Felis catus LDL receptor related protein associated protein 1 (LRPAP1)

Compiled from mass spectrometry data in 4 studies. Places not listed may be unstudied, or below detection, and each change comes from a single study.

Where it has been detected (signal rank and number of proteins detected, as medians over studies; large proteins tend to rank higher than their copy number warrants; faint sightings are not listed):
- renal cortex	#190 of 2600 (1 study)
- oocytes	#230 of 3200 (1 study)
- renal medulla	#360 of 2400 (1 study)
- connective tissue	#630 of 1800 (1 study)

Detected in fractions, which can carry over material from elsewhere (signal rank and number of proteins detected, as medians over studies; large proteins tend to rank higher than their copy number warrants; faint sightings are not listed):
- kidney, amyloid fibril extract	#100 of 390 (1 study)